**Switching from high-fat back to low-fat diet: lipids in mouse dorsal root ganglia at 24 weeks**

Male C57BL/6 mice were fed a 60% fat diet from 5 weeks of age. At 16 weeks some were switched to a 10% fat diet and others stayed on high fat, and dorsal root ganglia were collected from both groups at 24 weeks. Negative-ion reversed-phase lipidomics tested whether diet reversal, which can improve neuropathy in this model, also reverses lipid changes in the ganglia.

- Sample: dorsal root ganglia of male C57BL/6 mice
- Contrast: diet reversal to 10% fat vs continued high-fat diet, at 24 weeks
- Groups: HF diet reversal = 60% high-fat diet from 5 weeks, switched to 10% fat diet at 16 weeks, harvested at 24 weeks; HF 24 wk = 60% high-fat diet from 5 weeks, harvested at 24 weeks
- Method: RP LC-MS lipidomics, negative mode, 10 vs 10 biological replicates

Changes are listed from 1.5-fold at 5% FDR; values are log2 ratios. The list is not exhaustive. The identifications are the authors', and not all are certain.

Of 318 compounds tested, 1 was higher and 2 lower in “HF diet reversal” than in “HF 24 wk”.

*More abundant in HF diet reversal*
PA 40:6: +0.8, 9/10 agree, q=0.04.

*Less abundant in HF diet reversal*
PG 40:8: -0.8, 10/10 agree, q=0.008; PG 42:10: -0.7, 10/10 agree, q=0.01.

The unsaturated phosphatidylglycerols PG 40:8 and PG 42:10 are lower after the switch, by 1.8-fold and 1.7-fold; the high-fat diet tends to raise these species. PA 40:6 is higher after the switch.